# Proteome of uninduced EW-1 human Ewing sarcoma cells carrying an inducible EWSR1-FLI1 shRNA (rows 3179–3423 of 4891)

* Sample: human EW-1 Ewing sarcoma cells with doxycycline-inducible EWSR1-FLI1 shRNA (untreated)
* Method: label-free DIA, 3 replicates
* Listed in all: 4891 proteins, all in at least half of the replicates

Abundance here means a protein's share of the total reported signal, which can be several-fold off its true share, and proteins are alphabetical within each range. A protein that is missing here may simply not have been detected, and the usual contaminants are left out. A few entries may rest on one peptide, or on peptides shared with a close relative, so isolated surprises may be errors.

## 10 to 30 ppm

| symbol | name |
| --- | --- |
| ABHD6 | Monoacylglycerol lipase ABHD6 |
| ACSF3 | Malonate--CoA ligase ACSF3, mitochondrial |
| ACTL6B | Actin-like protein 6B |
| ADAM10 | Disintegrin and metalloproteinase domain-containing protein 10 |
| ADGRA3 | Adhesion G protein-coupled receptor A3 |
| AFAP1 | Actin filament-associated protein 1 |
| AGFG1 | Arf-GAP domain and FG repeat-containing protein 1 |
| ALDH2 | Aldehyde dehydrogenase, mitochondrial |
| ALDH5A1 | Succinate-semialdehyde dehydrogenase, mitochondrial |
| ALG2 | Alpha-1,3/1,6-mannosyltransferase ALG2 |
| AMPD3 | AMP deaminase 3 |
| ANPEP | Aminopeptidase N |
| AP1S1 | AP-1 complex subunit sigma-1A |
| APOO | MICOS complex subunit MIC26 |
| ARFGEF1 | Brefeldin A-inhibited guanine nucleotide-exchange protein 1 |
| ARGLU1 | Arginine and glutamate-rich protein 1 |
| ARID1B | AT-rich interactive domain-containing protein 1B |
| ARIH1 | E3 ubiquitin-protein ligase ARIH1 |
| ARL2BP | ADP-ribosylation factor-like protein 2-binding protein |
| ARL8A | ADP-ribosylation factor-like protein 8A |
| ARMC1 | Armadillo repeat-containing protein 1 |
| ASCC2 | Activating signal cointegrator 1 complex subunit 2 |
| ASPSCR1 | Tether containing UBX domain for GLUT4 |
| ATF7IP | Activating transcription factor 7-interacting protein 1 |
| ATP5MJ | ATP synthase F(0) complex subunit j, mitochondrial |
| AUP1 | Lipid droplet-regulating VLDL assembly factor AUP1 |
| BCL2L12 | Bcl-2-like protein 12 |
| BCL2L13 | Bcl-2-like protein 13 |
| BICD2 | Protein bicaudal D homolog 2 |
| BLM | RecQ-like DNA helicase BLM |
| BOLA2 | BolA-like protein 2 |
| BROX | BRO1 domain-containing protein BROX |
| C11orf54 | Ester hydrolase C11orf54 |
| CARHSP1 | Calcium-regulated heat-stable protein 1 |
| CASK | Peripheral plasma membrane protein CASK |
| CASP7 | Caspase-7 |
| CAV2 | Caveolin-2 |
| CBX8 | Chromobox protein homolog 8 |
| CCN1 | CCN family member 1 |
| CCNK | Cyclin-K |
| CD163L1 | Scavenger receptor cysteine-rich type 1 protein M160 |
| CDC23 | Cell division cycle protein 23 homolog |
| CDC34 | Ubiquitin-conjugating enzyme E2 R1 |
| CDIPT | CDP-diacylglycerol--inositol 3-phosphatidyltransferase |
| CENPK | Centromere protein K |
| CEPT1 | Choline/ethanolaminephosphotransferase 1 |
| CERS2 | Ceramide synthase 2 |
| CHAMP1 | Chromosome alignment-maintaining phosphoprotein 1 |
| CHMP2B | Charged multivesicular body protein 2b |
| CHMP3 | Charged multivesicular body protein 3 |
| CHMP7 | Charged multivesicular body protein 7 |
| CIAO2B | Cytosolic iron-sulfur assembly component 2B |
| CLCN7 | H(+)/Cl(-) exchange transporter 7 |
| CNOT10 | CCR4-NOT transcription complex subunit 10 |
| CNOT3 | CCR4-NOT transcription complex subunit 3 |
| COG5 | Conserved oligomeric Golgi complex subunit 5 |
| COL16A1 | Collagen alpha-1(XVI) chain |
| COMMD9 | COMM domain-containing protein 9 |
| COX5A | Cytochrome c oxidase subunit 5A, mitochondrial |
| CRYZL1 | Quinone oxidoreductase-like protein 1 |
| CSRP3 | Cysteine and glycine-rich protein 3 |
| CTDSPL2 | CTD small phosphatase-like protein 2 |
| CUL7 | Cullin-7 |
| CYRIB | CYFIP-related Rac1 interactor B |
| CZIB | CXXC motif containing zinc binding protein |
| DDAH2 | Putative hydrolase DDAH2 |
| DGKZ | Diacylglycerol kinase zeta |
| DHX33 | ATP-dependent RNA helicase DHX33 |
| DMAP1 | DNA methyltransferase 1-associated protein 1 |
| DNAJC19 | Mitochondrial import inner membrane translocase subunit TIM14 |
| DNMBP | Dynamin-binding protein |
| DNMT3A | DNA (cytosine-5)-methyltransferase 3A |
| EBF3 | Transcription factor COE3 |
| EPM2AIP1 | EPM2A-interacting protein 1 |
| ERI3 | ERI1 exoribonuclease 3 |
| ESYT2 | Extended synaptotagmin-2 |
| EXOC5 | Exocyst complex component 5 |
| FADS1 | Acyl-CoA (8-3)-desaturase |
| FAM20B | Glycosaminoglycan xylosylkinase |
| FAR1 | Fatty acyl-CoA reductase 1 |
| FIS1 | Mitochondrial fission 1 protein |
| FSAF1 | 40S small subunit processome assembly factor 1 |
| GABARAPL2 | Gamma-aminobutyric acid receptor-associated protein-like 2 |
| GCLC | Glutamate--cysteine ligase catalytic subunit |
| GFUS | GDP-L-fucose synthase |
| GGA2 | ADP-ribosylation factor-binding protein GGA2 |
| GHDC | GH3 domain-containing protein |
| GID8 | Glucose-induced degradation protein 8 homolog |
| GLA | Alpha-galactosidase A |
| GNAI1 | Guanine nucleotide-binding protein G(i) subunit alpha-1 |
| GOLM1 | Golgi membrane protein 1 |
| GOPC | Golgi-associated PDZ and coiled-coil motif-containing protein |
| GSK3A | Glycogen synthase kinase-3 alpha |
| GTF2E2 | Transcription initiation factor IIE subunit beta |
| GTPBP10 | GTP-binding protein 10 |
| HDAC7 | Histone deacetylase 7 |
| HIP1 | Huntingtin-interacting protein 1 |
| IBA57 | Iron-sulfur cluster assembly factor IBA57, mitochondrial |
| IFITM3 | Interferon-induced transmembrane protein 3 |
| IGBP1 | Immunoglobulin-binding protein 1 |
| INPPL1 | Phosphatidylinositol 3,4,5-trisphosphate 5-phosphatase 2 |
| INTS5 | Integrator complex subunit 5 |
| INTS9 | Integrator complex subunit 9 |
| IPO13 | Importin-13 |
| ITM2A | Integral membrane protein 2A |
| KEAP1 | Kelch-like ECH-associated protein 1 |
| KLC4 | Kinesin light chain 4 |
| LARS2 | Leucine--tRNA ligase, mitochondrial |
| LLGL1 | Lethal(2) giant larvae protein homolog 1 |
| LLPH | Protein LLP homolog |
| MALSU1 | Mitochondrial assembly of ribosomal large subunit protein 1 |
| MAN2B1 | Lysosomal alpha-mannosidase |
| MAP2K3 | Dual specificity mitogen-activated protein kinase kinase 3 |
| MAP2K4 | Dual specificity mitogen-activated protein kinase kinase 4 |
| MARK2 | Serine/threonine-protein kinase MARK2 |
| MBLAC2 | Acyl-coenzyme A thioesterase MBLAC2 |
| MEAK7 | MTOR-associated protein MEAK7 |
| MEN1 | Menin |
| MFAP1 | Microfibrillar-associated protein 1 |
| MGME1 | Mitochondrial genome maintenance exonuclease 1 |
| MMAB | Corrinoid adenosyltransferase MMAB |
| MPEG1 | Macrophage-expressed gene 1 protein |
| MPP1 | 55 kDa erythrocyte membrane protein |
| MRPL18 | Large ribosomal subunit protein uL18m |
| MRPL20 | Large ribosomal subunit protein bL20m |
| MRPL30 | Large ribosomal subunit protein uL30m |
| MRPL40 | Large ribosomal subunit protein mL40 |
| MRPS14 | Small ribosomal subunit protein uS14m |
| MRPS15 | Small ribosomal subunit protein uS15m |
| MT-ATP6 | ATP synthase F(0) complex subunit a |
| MT-ATP8 | ATP synthase F(0) complex subunit 8 |
| MTFP1 | Mitochondrial fission process protein 1 |
| MTR | Methionine synthase |
| MVP | Major vault protein |
| MYCBP2 | E3 ubiquitin-protein ligase MYCBP2 |
| NAIP | Baculoviral IAP repeat-containing protein 1 |
| NCAPG2 | Condensin-2 complex subunit G2 |
| NDUFA7 | NADH dehydrogenase [ubiquinone] 1 alpha subcomplex subunit 7 |
| NDUFAB1 | Acyl carrier protein, mitochondrial |
| NECTIN2 | Nectin-2 |
| NEDD8 | Ubiquitin-like protein NEDD8 |
| NEK9 | Serine/threonine-protein kinase Nek9 |
| NELFCD | Negative elongation factor C/D |
| NEU2 | Sialidase-2 |
| NSMCE2 | E3 SUMO-protein ligase NSE2 |
| OPLAH | 5-oxoprolinase |
| ORC4 | Origin recognition complex subunit 4 |
| OTULIN | Ubiquitin thioesterase otulin |
| PAWR | PRKC apoptosis WT1 regulator protein |
| PAXBP1 | PAX3- and PAX7-binding protein 1 |
| PBXIP1 | Pre-B-cell leukemia transcription factor-interacting protein 1 |
| PCCB | Propionyl-CoA carboxylase beta chain, mitochondrial |
| PCLAF | PCNA-associated factor |
| PDF | Peptide deformylase, mitochondrial |
| PDIA5 | Protein disulfide-isomerase A5 |
| PDXP | Chronophin |
| PEX14 | Peroxisomal membrane protein PEX14 |
| PFDN5 | Prefoldin subunit 5 |
| PFKFB3 | 6-phosphofructo-2-kinase/fructose-2,6-bisphosphatase 3 |
| PGM2L1 | Glucose 1,6-bisphosphate synthase |
| PIBF1 | Progesterone-induced-blocking factor 1 |
| PIH1D1 | PIH1 domain-containing protein 1 |
| PIK3R4 | Phosphoinositide 3-kinase regulatory subunit 4 |
| PML | Protein PML |
| PNKP | Bifunctional polynucleotide phosphatase/kinase |
| POLE3 | DNA polymerase epsilon subunit 3 |
| POLR3B | DNA-directed RNA polymerase III subunit RPC2 |
| PPP1R18 | Phostensin |
| PPP2R5C | Serine/threonine-protein phosphatase 2A 56 kDa regulatory subunit gamma isoform |
| PRAF2 | PRA1 family protein 2 |
| PRKACA | cAMP-dependent protein kinase catalytic subunit alpha |
| PRRC2B | Protein PRRC2B |
| PSMC3IP | Homologous-pairing protein 2 homolog |
| PSMD9 | 26S proteasome non-ATPase regulatory subunit 9 |
| PTDSS1 | Phosphatidylserine synthase 1 |
| RAB13 | Ras-related protein Rab-13 |
| RAB5B | Ras-related protein Rab-5B |
| RABAC1 | Prenylated Rab acceptor protein 1 |
| RAP2B | Ras-related protein Rap-2b |
| RIMOC1 | RAB7A-interacting MON1-CCZ1 complex subunit 1 |
| RIOK1 | Serine/threonine-protein kinase RIO1 |
| RIOX1 | Ribosomal oxygenase 1 |
| RNF114 | E3 ubiquitin-protein ligase RNF114 |
| RPIA | Ribose-5-phosphate isomerase |
| RPL26L1 | Ribosomal protein uL24-like |
| RPP25L | Ribonuclease P protein subunit p25-like protein |
| RPS6KA3 | Ribosomal protein S6 kinase alpha-3 |
| SAP30BP | SAP30-binding protein |
| SCARB1 | Scavenger receptor class B member 1 |
| SDF4 | 45 kDa calcium-binding protein |
| SELENOM | Selenoprotein M |
| SENP3 | Sentrin-specific protease 3 |
| SERINC1 | Serine incorporator 1 |
| SERPINA5 | Plasma serine protease inhibitor |
| SLC38A2 | Sodium-coupled neutral amino acid symporter 2 |
| SMARCAD1 | SWI/SNF-related matrix-associated actin-dependent regulator of chromatin subfamily A containing DEAD/H box 1 |
| SMARCD2 | SWI/SNF-related matrix-associated actin-dependent regulator of chromatin subfamily D member 2 |
| SNRPC | U1 small nuclear ribonucleoprotein C |
| SNX17 | Sorting nexin-17 |
| SNX27 | Sorting nexin-27 |
| SPR | Sepiapterin reductase |
| STAMBP | STAM-binding protein |
| STK24 | Serine/threonine-protein kinase 24 |
| STXBP3 | Syntaxin-binding protein 3 |
| SYNGR2 | Synaptogyrin-2 |
| TAGLN | Transgelin |
| TBC1D13 | TBC1 domain family member 13 |
| THEM6 | Protein THEM6 |
| THUMPD3 | tRNA (guanine(6)-N(2))-methyltransferase THUMP3 |
| TLE3 | Transducin-like enhancer protein 3 |
| TMED3 | Transmembrane emp24 domain-containing protein 3 |
| TMEM192 | Transmembrane protein 192 |
| TMEM209 | Transmembrane protein 209 |
| TMEM230 | Transmembrane protein 230 |
| TMEM245 | Transmembrane protein 245 |
| TMEM30A | Cell cycle control protein 50A |
| TNKS1BP1 | 182 kDa tankyrase-1-binding protein |
| TOM1 | Target of Myb1 membrane trafficking protein |
| TRAF2 | TNF receptor-associated factor 2 |
| TRAPPC4 | Trafficking protein particle complex subunit 4 |
| TRIM16 | Tripartite motif-containing protein 16 |
| TRIM5 | Tripartite motif-containing protein 5 |
| TRMT5 | tRNA (guanine(37)-N(1))-methyltransferase |
| TRNT1 | CCA tRNA nucleotidyltransferase 1, mitochondrial |
| TSPAN13 | Tetraspanin-13 |
| TTC27 | Tetratricopeptide repeat protein 27 |
| TTF2 | Transcription termination factor 2 |
| TTI1 | TELO2-interacting protein 1 homolog |
| TUBB2B | Tubulin beta-2B chain |
| UAP1L1 | UDP-N-acetylhexosamine pyrophosphorylase-like protein 1 |
| UBE2E1 | Ubiquitin-conjugating enzyme E2 E1 |
| UBL5 | Ubiquitin-like protein 5 |
| UFSP2 | Ufm1-specific protease 2 |
| UQCRFS1 | Cytochrome b-c1 complex subunit Rieske, mitochondrial |
| VPS25 | Vacuolar protein-sorting-associated protein 25 |
| WASF1 | Actin-binding protein WASF1 |
| WDR46 | WD repeat-containing protein 46 |
| WDR6 | tRNA (34-2'-O)-methyltransferase regulator WDR6 |
| WIZ | Protein Wiz |
| YTHDC2 | 3'-5' RNA helicase YTHDC2 |
| ZC3H7A | Zinc finger CCCH domain-containing protein 7A |
| ZMYM3 | Zinc finger MYM-type protein 3 |
| ZNF428 | Zinc finger protein 428 |
| ZNF444 | Zinc finger protein 444 |
| ZNFX1 | NFX1-type zinc finger-containing protein 1 |